**Oryza sativa EX2, Protein EXECUTER 2, chloroplastic**

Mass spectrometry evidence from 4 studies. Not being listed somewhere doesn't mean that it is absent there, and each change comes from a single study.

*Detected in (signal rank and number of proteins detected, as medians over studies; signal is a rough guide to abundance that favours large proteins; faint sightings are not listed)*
seed	#2700 of 6000 (1 study)
leaf	#3800 of 7500 (3 studies, 2000 to 4300)

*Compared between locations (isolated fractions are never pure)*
seed vs leaf, in Oryza sativa: 3.1x higher (n=3)